## PAOX, polyamine oxidase (exo-N4-amino), Danio rerio

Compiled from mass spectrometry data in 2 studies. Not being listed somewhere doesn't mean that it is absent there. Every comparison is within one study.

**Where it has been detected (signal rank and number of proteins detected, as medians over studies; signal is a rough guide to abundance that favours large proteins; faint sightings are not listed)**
atrium [rank 2100 of 5300 (1 study)]
liver [rank 2300 of 5200 (1 study)]
ventricle [rank 2500 of 5000 (1 study)]